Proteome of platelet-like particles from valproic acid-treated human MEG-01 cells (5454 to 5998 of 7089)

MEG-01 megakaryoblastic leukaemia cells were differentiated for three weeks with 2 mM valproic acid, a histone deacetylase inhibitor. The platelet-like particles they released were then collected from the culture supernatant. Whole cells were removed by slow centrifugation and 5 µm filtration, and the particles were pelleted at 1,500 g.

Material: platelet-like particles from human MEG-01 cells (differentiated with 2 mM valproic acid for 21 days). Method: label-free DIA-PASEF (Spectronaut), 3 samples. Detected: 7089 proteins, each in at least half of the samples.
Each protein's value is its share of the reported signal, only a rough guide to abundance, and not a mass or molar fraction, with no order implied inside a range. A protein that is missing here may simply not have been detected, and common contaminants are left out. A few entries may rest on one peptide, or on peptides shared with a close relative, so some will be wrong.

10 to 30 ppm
gene,name
AGO3,Protein argonaute-3
ATP6V1F,V-type proton ATPase subunit F
CD300A,CMRF35-like molecule 8
CEP41,Centrosomal protein of 41 kDa
CHD2,Chromodomain-helicase-DNA-binding protein 2
CLCN4,H(+)/Cl(-) exchange transporter 4
DDX50,ATP-dependent RNA helicase DDX50
DHX40,Probable ATP-dependent RNA helicase DHX40
DNHD1,Dynein heavy chain domain-containing protein 1
GALNT6,Polypeptide N-acetylgalactosaminyltransferase 6
GOLGA8R,Golgin subfamily A member 8R
GPCPD1,Glycerophosphocholine phosphodiesterase GPCPD1
GTF2E1,General transcription factor IIE subunit 1
GTPBP3,"5-taurinomethyluridine-[tRNA] synthase subunit GTPB3, mitochondrial"
HMGCS1,"Hydroxymethylglutaryl-CoA synthase, cytoplasmic"
HOOK2,Protein Hook homolog 2
LLPH,Protein LLP homolog
MAD1L1,Mitotic spindle assembly checkpoint protein MAD1
MAN2B2,Epididymis-specific alpha-mannosidase
MDK,Midkine
NELFE,Negative elongation factor E
PDCL3,Phosducin-like protein 3
PICK1,PRKCA-binding protein
PKN3,Serine/threonine-protein kinase N3
POLA2,DNA polymerase alpha subunit B
PPTC7,Protein phosphatase PTC7 homolog
PRKD1,Serine/threonine-protein kinase D1
PTGS2,Prostaglandin G/H synthase 2
RAB37,Ras-related protein Rab-37
SHKBP1,SH3KBP1-binding protein 1
SLC25A23,Mitochondrial adenyl nucleotide antiporter SLC25A23
SLC26A6,Solute carrier family 26 member 6
SLC4A1AP,Kanadaptin
SMARCC1,SWI/SNF complex subunit SMARCC1
SYBU,Syntabulin
TAOK2,Serine/threonine-protein kinase TAO2
TLR3,Toll-like receptor 3
TSC22D2,TSC22 domain family protein 2
TWNK,Twinkle mtDNA helicase
UBQLN2,Ubiquilin-2
WDR91,WD repeat-containing protein 91
ZFYVE16,Zinc finger FYVE domain-containing protein 16

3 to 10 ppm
gene,description
ABCA2,ATP-binding cassette sub-family A member 2
ABCC10,ATP-binding cassette sub-family C member 10
ABLIM3,Actin-binding LIM protein 3
ACTR3B,Actin-related protein 3B
ADAMTSL4,ADAMTS-like protein 4
AFAP1L1,Actin filament-associated protein 1-like 1
AGAP3,"Arf-GAP with GTPase, ANK repeat and PH domain-containing protein 3"
AGTPBP1,Cytosolic carboxypeptidase 1
AIF1,Allograft inflammatory factor 1
AIG1,Androgen-induced gene 1 protein
AKAP10,"A-kinase anchor protein 10, mitochondrial"
AKT2,RAC-beta serine/threonine-protein kinase
ALDH1A2,Retinal dehydrogenase 2
ALDH1L2,Mitochondrial 10-formyltetrahydrofolate dehydrogenase
ANKLE2,Ankyrin repeat and LEM domain-containing protein 2
ANKRD44,Serine/threonine-protein phosphatase 6 regulatory ankyrin repeat subunit B
ANOS1,Anosmin-1
ANTXR1,Anthrax toxin receptor 1
AP3M2,AP-3 complex subunit mu-2
APBB1,Amyloid beta precursor protein binding family B member 1
APOBR,Apolipoprotein B receptor
APOL3,Apolipoprotein L3
APTX,Aprataxin
AREL1,Apoptosis-resistant E3 ubiquitin protein ligase 1
ARFGEF3,Brefeldin A-inhibited guanine nucleotide-exchange protein 3
ARHGAP27,Rho GTPase-activating protein 27
ARHGAP30,Rho GTPase-activating protein 30
ARIH2,E3 ubiquitin-protein ligase ARIH2
ARL2BP,ADP-ribosylation factor-like protein 2-binding protein
ASB6,Ankyrin repeat and SOCS box protein 6
ASF1B,Histone chaperone ASF1B
ASPSCR1,Tether containing UBX domain for GLUT4
ATE1,Arginyl-tRNA--protein transferase 1
ATG13,Autophagy-related protein 13
ATG2A,Autophagy-related protein 2 homolog A
ATG2B,Autophagy-related protein 2 homolog B
ATM,Serine-protein kinase ATM
ATP11A,Phospholipid-transporting ATPase IH
ATP11C,Phospholipid-transporting ATPase IG
ATP1A3,Sodium/potassium-transporting ATPase subunit alpha-3
ATP2B3,Plasma membrane calcium-transporting ATPase 3
ATRN,Attractin
AZI2,5-azacytidine-induced protein 2
B3GLCT,"Beta-1,3-glucosyltransferase"
BAG1,BAG family molecular chaperone regulator 1
BAZ2A,Bromodomain adjacent to zinc finger domain protein 2A
BLOC1S5,Biogenesis of lysosome-related organelles complex 1 subunit 5
BMP6,Bone morphogenetic protein 6
BNIP3,BCL2/adenovirus E1B 19 kDa protein-interacting protein 3
BPTF,Nucleosome-remodeling factor subunit BPTF
BRMS1L,Breast cancer metastasis-suppressor 1-like protein
BTD,Biotinidase
C19orf25,UPF0449 protein C19orf25
C1GALT1,Glycoprotein-N-acetylgalactosamine 3-beta-galactosyltransferase 1
CACUL1,CDK2-associated and cullin domain-containing protein 1
CALCOCO1,Calcium-binding and coiled-coil domain-containing protein 1
CASP1,Caspase-1
CBX2,Chromobox protein homolog 2
CCDC90B,"Coiled-coil domain-containing protein 90B, mitochondrial"
CCDC97,Coiled-coil domain-containing protein 97
CCNT1,Cyclin-T1
CD4,T-cell surface glycoprotein CD4
CDK11A,Cyclin-dependent kinase 11A
CDK5RAP1,Mitochondrial tRNA methylthiotransferase CDK5RAP1
CDYL,Chromodomain Y-like protein
CEP97,Centrosomal protein of 97 kDa
CGREF1,Cell growth regulator with EF hand domain protein 1
CHAMP1,Chromosome alignment-maintaining phosphoprotein 1
CIRBP,Cold-inducible RNA-binding protein
CIT,Citron Rho-interacting kinase
CKS2,Cyclin-dependent kinases regulatory subunit 2
CLGN,Calmegin
CMC4,Cx9C motif-containing protein 4
COG3,Conserved oligomeric Golgi complex subunit 3
COG8,Conserved oligomeric Golgi complex subunit 8
COL11A1,Collagen alpha-1(XI) chain
COL6A3,Collagen alpha-3(VI) chain
COMMD2,COMM domain-containing protein 2
COMMD5,COMM domain-containing protein 5
COMMD6,COMM domain-containing protein 6
COMMD9,COMM domain-containing protein 9
COQ7,"NADPH-dependent 3-demethoxyubiquinone 3-hydroxylase, mitochondrial"
CPEB4,Cytoplasmic polyadenylation element-binding protein 4
CRACD,Capping protein-inhibiting regulator of actin dynamics
CRELD1,Protein disulfide isomerase CRELD1
CRLF2,Cytokine receptor-like factor 2
CRPPA,D-ribitol-5-phosphate cytidylyltransferase
CRTC2,CREB-regulated transcription coactivator 2
CTCF,Transcriptional repressor CTCF
CTDNEP1,CTD nuclear envelope phosphatase 1
CTTNBP2,Cortactin-binding protein 2
CXorf38,Uncharacterized protein CXorf38
CXorf51A/CXorf51B,Uncharacterized protein CXorf51A
CYP1A1,Cytochrome P450 1A1
CYP20A1,Cytochrome P450 20A1
DAGLB,Diacylglycerol lipase-beta
DCAF6,DDB1- and CUL4-associated factor 6
DCAF8L1/DCAF8L2,DDB1- and CUL4-associated factor 8-like protein 1
DCP1A,mRNA-decapping enzyme 1A
DENND10P1/DENND10,Putative DENN domain-containing protein 10 B
DENND4B,DENN domain-containing protein 4B
DEPDC5,GATOR1 complex protein DEPDC5
DFFA,DNA fragmentation factor subunit alpha
DGKE,Diacylglycerol kinase epsilon
DIPK2A,Divergent protein kinase domain 2A
DLGAP5,Disks large-associated protein 5
DNA2,DNA replication ATP-dependent helicase/nuclease DNA2
DNAH12,Dynein axonemal heavy chain 12
DNPH1,5-hydroxymethyl-dUMP N-hydrolase
DPF2,Zinc finger protein ubi-d4
DPH5,Diphthine methyl ester synthase
DPY19L3,Protein C-mannosyl-transferase DPY19L3
DRAM2,DNA damage-regulated autophagy modulator protein 2
DSG2,Desmoglein-2
DUS3L,tRNA-dihydrouridine(47) synthase [NAD(P)(+)]-like
ECSIT,"Evolutionarily conserved signaling intermediate in Toll pathway, mitochondrial"
EDEM2,ER degradation-enhancing alpha-mannosidase-like protein 2
EGLN1,Egl nine homolog 1
ELOF1,Transcription elongation factor 1 homolog
ELP4,Elongator complex protein 4
ELP5,Elongator complex protein 5
EPHA2,Ephrin type-A receptor 2
EPS8,Epidermal growth factor receptor kinase substrate 8
ERN1,Serine/threonine-protein kinase/endoribonuclease IRE1
ETNK1,Ethanolamine kinase 1
F11,Coagulation factor XI
FAM118A,Protein FAM118A
FAM118B,Protein FAM118B
FAM20B,Glycosaminoglycan xylosylkinase
FAM234B,Protein FAM234B
FASTKD1,"FAST kinase domain-containing protein 1, mitochondrial"
FBN1,Fibrillin-1
FBN2,Fibrillin-2
FBXO42,F-box only protein 42
FBXW2,F-box/WD repeat-containing protein 2
FCHO2,F-BAR domain only protein 2
FCHSD2,F-BAR and double SH3 domains protein 2
FCRLA,Fc receptor-like A
FERRY3,Ferry endosomal RAB5 effector complex subunit 3
FGD4,"FYVE, RhoGEF and PH domain-containing protein 4"
FGFR1,Fibroblast growth factor receptor 1
FHIP2A,FHF complex subunit HOOK interacting protein 2A
FKBP9,Peptidyl-prolyl cis-trans isomerase FKBP9
FLCN,Folliculin
FLI1,Friend leukemia integration 1 transcription factor
FNBP1,Formin-binding protein 1
FPGT,Fucose-1-phosphate guanylyltransferase
FRAS1,Extracellular matrix organizing protein FRAS1
FSD1,Fibronectin type III and SPRY domain-containing protein 1
FUT8,"Alpha-(1,6)-fucosyltransferase"
FYCO1,FYVE and coiled-coil domain-containing protein 1
GABPA,GA-binding protein alpha chain
GALNT10,Polypeptide N-acetylgalactosaminyltransferase 10
GCC2,GRIP and coiled-coil domain-containing protein 2
GCFC2,Intron Large complex component GCFC2
GGA2,ADP-ribosylation factor-binding protein GGA2
GGACT,Gamma-glutamylaminecyclotransferase
GIMAP2,GTPase IMAP family member 2
GNA12,Guanine nucleotide-binding protein subunit alpha-12
GNE,Bifunctional UDP-N-acetylglucosamine 2-epimerase/N-acetylmannosamine kinase
GNG7,Guanine nucleotide-binding protein G(I)/G(S)/G(O) subunit gamma-7
GNL3L,Guanine nucleotide-binding protein-like 3-like protein
GNPTG,N-acetylglucosamine-1-phosphotransferase subunit gamma
GPATCH8,G patch domain-containing protein 8
GPR108,Protein GPR108
GPRC5C,G-protein coupled receptor family C group 5 member C
GPRIN1,G protein-regulated inducer of neurite outgrowth 1
GSDME,Gasdermin-E
GSTM1,Glutathione S-transferase Mu 1
GSTM2,Glutathione S-transferase Mu 2
GSTZ1,Maleylacetoacetate isomerase
HABP4,Intracellular hyaluronan-binding protein 4
HAUS2,HAUS augmin-like complex subunit 2
HAX1,HCLS1-associated protein X-1
HBQ1,Hemoglobin subunit theta-1
HDAC3,Histone deacetylase 3
HDAC4,Histone deacetylase 4
HDDC3,"Guanosine-3',5'-bis(diphosphate) 3'-pyrophosphohydrolase MESH1"
HEATR5A,HEAT repeat-containing protein 5A
HEATR6,HEAT repeat-containing protein 6
HECW2,E3 ubiquitin-protein ligase HECW2
HEXIM1,Protein HEXIM1
HGFAC,Hepatocyte growth factor activator serine protease
HMBS,Porphobilinogen deaminase
HMG20A,High mobility group protein 20A
HMGCR,3-hydroxy-3-methylglutaryl-coenzyme A reductase
HMMR,Hyaluronan mediated motility receptor
HOMER1,Homer protein homolog 1
HOOK1,Protein Hook homolog 1
HPF1,Histone PARylation factor 1
HPS3,BLOC-2 complex member HPS3
HPS6,BLOC-2 complex member HPS6
HS1BP3,HCLS1-binding protein 3
HYPK,Huntingtin-interacting protein K
IFIT2,Interferon-induced protein with tetratricopeptide repeats 2
IFNGR1,Interferon gamma receptor 1
IGFLR1,IGF-like family receptor 1
IL16,Pro-interleukin-16
IL6ST,Interleukin-6 receptor subunit beta
INPP4B,Inositol polyphosphate 4-phosphatase type II
INTS12,Integrator complex subunit 12
IRAK4,Interleukin-1 receptor-associated kinase 4
ITCH,E3 ubiquitin-protein ligase Itchy homolog
JAK2,Tyrosine-protein kinase JAK2
KCTD10,BTB/POZ domain-containing adapter for CUL3-mediated RhoA degradation protein 3
KIAA0319L,Dyslexia-associated protein KIAA0319-like protein
KIF15,Kinesin-like protein KIF15
KIF1B,Kinesin-like protein KIF1B
KIF3B,Kinesin-like protein KIF3B
KLHDC3,Kelch domain-containing protein 3
LAGE3,EKC/KEOPS complex subunit LAGE3
LARP4,La-related protein 4
LARP7,La-related protein 7
LATS1,Serine/threonine-protein kinase LATS1
LDB1,LIM domain-binding protein 1
LEPROTL1,Leptin receptor overlapping transcript-like 1
LGALS3BP,Galectin-3-binding protein
LLGL2,LLGL scribble cell polarity complex component 2
LONP2,"Lon protease homolog 2, peroxisomal"
LPGAT1,Acyl-CoA:lysophosphatidylglycerol acyltransferase 1
LPXN,Leupaxin
LRCH3,DISP complex protein LRCH3
LRIG2,Leucine-rich repeats and immunoglobulin-like domains protein 2
LRP1,Prolow-density lipoprotein receptor-related protein 1
LSM14B,Protein LSM14 homolog B
LYVE1,Lymphatic vessel endothelial hyaluronic acid receptor 1
MACO1,Macoilin
MAN1B1,"Endoplasmic reticulum mannosyl-oligosaccharide 1,2-alpha-mannosidase"
MAN2A2,Alpha-mannosidase 2x
MAP2K6,Dual specificity mitogen-activated protein kinase kinase 6
MAP2K7,Dual specificity mitogen-activated protein kinase kinase 7
MAP3K2,Mitogen-activated protein kinase kinase kinase 2
MAP4K3,Mitogen-activated protein kinase kinase kinase kinase 3
MARF1,Meiosis regulator and mRNA stability factor 1
MARK4,MAP/microtubule affinity-regulating kinase 4
MCC,Colorectal mutant cancer protein
MED12,Mediator of RNA polymerase II transcription subunit 12
MED13,Mediator of RNA polymerase II transcription subunit 13
MED4,Mediator of RNA polymerase II transcription subunit 4
MEGF8,Multiple epidermal growth factor-like domains protein 8
MEGF9,Multiple epidermal growth factor-like domains protein 9
MEX3B,RNA-binding protein MEX3B
MFSD3,Major facilitator superfamily domain-containing protein 3
MKLN1,Muskelin
MLLT1,Protein ENL
MMP12,Macrophage metalloelastase
MOB3B,MOB kinase activator 3B
MPL,Thrombopoietin receptor
MRGBP,MRG/MORF4L-binding protein
MRPL52,Large ribosomal subunit protein mL52
MRS2,"Magnesium transporter MRS2 homolog, mitochondrial"
MSRA,Mitochondrial peptide methionine sulfoxide reductase
MT-ND1,NADH-ubiquinone oxidoreductase chain 1
MTG2,Mitochondrial ribosome-associated GTPase 2
MTM1,Myotubularin
MTO1,"5-taurinomethyluridine-[tRNA] synthase subunit MTO1, mitochondrial"
MYO19,Unconventional myosin-XIX
NAA16,"N-alpha-acetyltransferase 16, NatA auxiliary subunit"
NADK,NAD kinase
NAF1,H/ACA ribonucleoprotein complex non-core subunit NAF1
NAGLU,Alpha-N-acetylglucosaminidase
NAT9,Alpha/beta-tubulin-N-acetyltransferase 9
NAXD,ATP-dependent (S)-NAD(P)H-hydrate dehydratase
NCBP3,Nuclear cap-binding protein subunit 3
NCOA7,Nuclear receptor coactivator 7
NES,Nestin
NFATC3,"Nuclear factor of activated T-cells, cytoplasmic 3"
NGLY1,Peptide-N(4)-(N-acetyl-beta-glucosaminyl)asparagine amidase
NKTR,NK-tumor recognition protein
NME6,Nucleoside diphosphate kinase 6
NOMO1,BOS complex subunit NOMO1
NRM,Nurim
NRP2,Neuropilin-2
NSMCE2,E3 SUMO-protein ligase NSE2
NSMCE3,Non-structural maintenance of chromosomes element 3 homolog
NSMCE4A,Non-structural maintenance of chromosomes element 4 homolog A
NUB1,NEDD8 ultimate buster 1
NUDT15,Nucleotide triphosphate diphosphatase NUDT15
ORAI1,Calcium release-activated calcium channel protein 1
OSBPL1A,Oxysterol-binding protein-related protein 1
OTUD4,OTU domain-containing protein 4
P3H4,Endoplasmic reticulum protein SC65
PABPC1L,Polyadenylate-binding protein 1-like
PACSIN3,Protein kinase C and casein kinase substrate in neurons protein 3
PAFAH2,"Platelet-activating factor acetylhydrolase 2, cytoplasmic"
PARD6B,Partitioning defective 6 homolog beta
PCBP3,Poly(rC)-binding protein 3
PDP2,"[Pyruvate dehydrogenase [acetyl-transferring]]-phosphatase 2, mitochondrial"
PEAK1,Inactive tyrosine-protein kinase PEAK1
PEX1,Peroxisomal ATPase PEX1
PHACTR2,Phosphatase and actin regulator 2
PHAF1,Phagosome assembly factor 1
PHF14,PHD finger protein 14
PHF3,PHD finger protein 3
PHIP,PH-interacting protein
PIGA,Phosphatidylinositol N-acetylglucosaminyltransferase subunit A
PIGO,"GPI ethanolamine phosphate transferase 3, catalytic subunit"
PIK3C2A,Phosphatidylinositol 4-phosphate 3-kinase C2 domain-containing subunit alpha
PITPNM1,Membrane-associated phosphatidylinositol transfer protein 1
PLCD1,"1-phosphatidylinositol 4,5-bisphosphate phosphodiesterase delta-1"
PLEKHF2,Pleckstrin homology domain-containing family F member 2
PLEKHG3,Pleckstrin homology domain-containing family G member 3
PLPP6,Polyisoprenoid diphosphate/phosphate phosphohydrolase PLPP6
PLSCR4,Phospholipid scramblase 4
POF1B,Protein POF1B
POGZ,Pogo transposable element with ZNF domain
POLB,DNA polymerase beta
POLR2D,DNA-directed RNA polymerase II subunit RPB4
POLR3B,DNA-directed RNA polymerase III subunit RPC2
POLR3E,DNA-directed RNA polymerase III subunit RPC5
POMGNT1,"Protein O-linked-mannose beta-1,2-N-acetylglucosaminyltransferase 1"
PORCN,Protein-serine O-palmitoleoyltransferase porcupine
PPHLN1,Periphilin-1
PPIP5K1,Inositol hexakisphosphate and diphosphoinositol-pentakisphosphate kinase 1
PPM1H,Protein phosphatase 1H
PPP1R13L,RelA-associated inhibitor
PPP1R3D,Protein phosphatase 1 regulatory subunit 3D
PPP2R3C,Serine/threonine-protein phosphatase 2A regulatory subunit B'' subunit gamma
PPP4R3A,Serine/threonine-protein phosphatase 4 regulatory subunit 3A
PPT2,Lysosomal thioesterase PPT2
PQBP1,Polyglutamine-binding protein 1
PRF1,Perforin-1
PRKAG2,5'-AMP-activated protein kinase subunit gamma-2
PRKCQ,Protein kinase C theta type
PRKG2,cGMP-dependent protein kinase 2
PRKX,cAMP-dependent protein kinase catalytic subunit PRKX
PROSER2,Proline and serine-rich protein 2
PRPF18,Pre-mRNA-splicing factor 18
PRR11,Proline-rich protein 11
PTPRE,Receptor-type tyrosine-protein phosphatase epsilon
PUM2,Pumilio homolog 2
PUSL1,tRNA pseudouridine synthase-like 1
QSOX2,Sulfhydryl oxidase 2
RAB31,Ras-related protein Rab-31
RAB39B,Ras-related protein Rab-39B
RABEP2,Rab GTPase-binding effector protein 2
RAP1GAP2,Rap1 GTPase-activating protein 2
RAP2C,Ras-related protein Rap-2c
RASSF2,Ras association domain-containing protein 2
RB1CC1,RB1-inducible coiled-coil protein 1
RBM33,RNA-binding protein 33
RBM34,RNA-binding protein 34
RBM38,RNA-binding protein 38
RCBTB1,RCC1 and BTB domain-containing protein 1
RCBTB2,RCC1 and BTB domain-containing protein 2
REEP6,Receptor expression-enhancing protein 6
RGS20,Regulator of G-protein signaling 20
RIC1,Guanine nucleotide exchange factor subunit RIC1
RIPOR1,Rho family-interacting cell polarization regulator 1
RLIG1,RNA ligase 1
RMND5A,E3 ubiquitin-protein transferase RMND5A
RNASEL,2-5A-dependent ribonuclease
RNF123,E3 ubiquitin-protein ligase RNF123
RNF13,E3 ubiquitin-protein ligase RNF13
ROGDI,Protein rogdi homolog
RRAGD,Ras-related GTP-binding protein D
RSF1,Remodeling and spacing factor 1
RTF2,Replication termination factor 2
S100PBP,S100P-binding protein
SAMD1,Sterile alpha motif domain-containing protein 1
SAMD9L,Sterile alpha motif domain-containing protein 9-like
SAP30,Histone deacetylase complex subunit SAP30
SAP30BP,SAP30-binding protein
SELENOH,Selenoprotein H
SELENOO,"Protein adenylyltransferase SelO, mitochondrial"
SEMA4C,Semaphorin-4C
SEPTIN5,Septin-5
SETD1A,Histone-lysine N-methyltransferase SETD1A
SGPP1,Sphingosine-1-phosphate phosphatase 1
SH2D4A,SH2 domain-containing protein 4A
SH3KBP1,SH3 domain-containing kinase-binding protein 1
SIK3,Serine/threonine-protein kinase SIK3
SIPA1L1,Signal-induced proliferation-associated 1-like protein 1
SLAIN2,SLAIN motif-containing protein 2
SLC12A7,Solute carrier family 12 member 7
SLC16A10,Monocarboxylate transporter 10
SLC16A13,Monocarboxylate transporter 13
SLC16A7,Monocarboxylate transporter 2
SLC19A2,Thiamine transporter 1
SLC22A4,Solute carrier family 22 member 4
SLC25A35,Solute carrier family 25 member 35
SLC27A1,Long-chain fatty acid transport protein 1
SLC35A3,UDP-N-acetylglucosamine transporter
SLC35B3,Adenosine 3'-phospho 5'-phosphosulfate transporter 2
SLC36A1,Proton-coupled amino acid transporter 1
SLC39A8,Metal cation symporter ZIP8
SLC43A1,Large neutral amino acids transporter small subunit 3
SLC67A1,Solute carrier family 67 member A1
SLC9A6,Sodium/hydrogen exchanger 6
SMARCAD1,SWI/SNF-related matrix-associated actin-dependent regulator of chromatin subfamily A containing DEAD/H box 1
SMARCD3,SWI/SNF-related matrix-associated actin-dependent regulator of chromatin subfamily D member 3
SMCR8,Guanine nucleotide exchange protein SMCR8
SMG5,Nonsense-mediated mRNA decay factor SMG5
SMG9,Nonsense-mediated mRNA decay factor SMG9
SMIM13,Small integral membrane protein 13
SMYD5,Protein-lysine N-trimethyltransferase SMYD5
SNX11,Sorting nexin-11
SOAT1,Sterol O-acyltransferase 1
SPAST,Spastin
SPATA2L,Spermatogenesis-associated protein 2-like protein
SPATS2,Spermatogenesis-associated serine-rich protein 2
SPC25,Kinetochore protein Spc25
SPIN4,Spindlin-4
SPTB,"Spectrin beta chain, erythrocytic"
SRCAP,Helicase SRCAP
SRFBP1,Serum response factor-binding protein 1
STAG2,Cohesin subunit SA-2
STAM2,Signal transducing adapter molecule 2
STEEP1,STING ER exit protein
STK17B,Serine/threonine-protein kinase 17B
STRADA,STE20-related kinase adapter protein alpha
STX10,Syntaxin-10
STX18,Syntaxin-18
STX2,Syntaxin-2
STX8,Syntaxin-8
STXBP6,Syntaxin-binding protein 6
SYNJ1,Synaptojanin-1
TACC2,Transforming acidic coiled-coil-containing protein 2
TBC1D2,TBC1 domain family member 2A
TBC1D22B,TBC1 domain family member 22B
TBC1D24,TBC1 domain family member 24
TCAF1,TRPM8 channel-associated factor 1
TECPR1,Tectonin beta-propeller repeat-containing protein 1
TECPR2,Tectonin beta-propeller repeat-containing protein 2
TGFBR1,TGF-beta receptor type-1
THAP12,52 kDa repressor of the inhibitor of the protein kinase
TIE1,Tyrosine-protein kinase receptor Tie-1
TIMM17A,Mitochondrial import inner membrane translocase subunit Tim17-A
TIMM8B,Mitochondrial import inner membrane translocase subunit Tim8 B
TK1,"Thymidine kinase, cytosolic"
TMC6,Transmembrane channel-like protein 6
TMEM102,Transmembrane protein 102
TMEM128,Transmembrane protein 128
TMEM131,Transmembrane protein 131
TMEM175,Endosomal/lysosomal proton channel TMEM175
TMEM209,Transmembrane protein 209
TMEM222,Transmembrane protein 222
TMEM62,Transmembrane protein 62
TMLHE,"Trimethyllysine dioxygenase, mitochondrial"
TMPPE,Transmembrane protein with metallophosphoesterase domain
TNFAIP3,Tumor necrosis factor alpha-induced protein 3
TNFRSF8,Tumor necrosis factor receptor superfamily member 8
TNS3,Tensin-3
TOP3B,DNA topoisomerase 3-beta-1
TOR2A,Torsin-2A
TOX4,TOX high mobility group box family member 4
TP53BP2,Apoptosis-stimulating of p53 protein 2
TPPP,Tubulin polymerization-promoting protein
TRADD,Tumor necrosis factor receptor type 1-associated DEATH domain protein
TRAPPC2/TRAPPC2B,Trafficking protein particle complex subunit 2
TRERF1,Transcriptional-regulating factor 1
TRIM27,Zinc finger protein RFP
TRIM36,E3 ubiquitin-protein ligase TRIM36
TRIM72,Tripartite motif-containing protein 72
TRMT11,tRNA (guanine(10)-N(2))-methyltransferase TRMT11
TRMU,Mitochondrial tRNA-specific 2-thiouridylase 1
TRPC4AP,Short transient receptor potential channel 4-associated protein
TRPT1,tRNA 2'-phosphotransferase 1
TSPYL5,Testis-specific Y-encoded-like protein 5
TSSC4,U5 small nuclear ribonucleoprotein TSSC4
TUBGCP6,Gamma-tubulin complex component 6
TUT1,Speckle targeted PIP5K1A-regulated poly(A) polymerase
UBAP2,Ubiquitin-associated protein 2
UBE2A,Ubiquitin-conjugating enzyme E2 A
UBE2G1,Ubiquitin-conjugating enzyme E2 G1
UBE2J2,Ubiquitin-conjugating enzyme E2 J2
UBE2S,Ubiquitin-conjugating enzyme E2 S
UBE2W,Ubiquitin-conjugating enzyme E2 W
UBE3B,Ubiquitin-protein ligase E3B
UBR2,E3 ubiquitin-protein ligase UBR2
UBR5,E3 ubiquitin-protein ligase UBR5
UIMC1,BRCA1-A complex subunit RAP80
UNK,RING finger protein unkempt homolog
USP6NL,USP6 N-terminal-like protein
VEPH1,Ventricular zone-expressed PH domain-containing protein homolog 1
VHL,von Hippel-Lindau disease tumor suppressor
VIRMA,Protein virilizer homolog
VTI1B,Vesicle transport through interaction with t-SNAREs homolog 1B
WAC,WW domain-containing adapter protein with coiled-coil
WASL,Actin nucleation-promoting factor WASL
WDFY3,WD repeat and FYVE domain-containing protein 3
WDR24,GATOR2 complex protein WDR24
WDR33,pre-mRNA 3' end processing protein WDR33
WDR45B,WD repeat domain phosphoinositide-interacting protein 3
WDR55,WD repeat-containing protein 55
WWP1,NEDD4-like E3 ubiquitin-protein ligase WWP1
XRCC4,DNA repair protein XRCC4
YIF1B,Protein YIF1B
YIPF2,Protein YIPF2
YTHDF2,YTH domain-containing family protein 2
ZC2HC1A,Zinc finger C2HC domain-containing protein 1A
ZC3H4,Zinc finger CCCH domain-containing protein 4
ZC3H7A,Zinc finger CCCH domain-containing protein 7A
ZC3HAV1L,Zinc finger CCCH-type antiviral protein 1-like
ZC3HC1,Zinc finger C3HC-type protein 1
ZDHHC3,Palmitoyltransferase ZDHHC3
ZDHHC6,Palmitoyltransferase ZDHHC6
ZFAND1,AN1-type zinc finger protein 1
ZNF121,Zinc finger protein 121
ZNF384,Zinc finger protein 384
ZNF638,Zinc finger protein 638
ZNF691,Zinc finger protein 691
ZSWIM8,Zinc finger SWIM domain-containing protein 8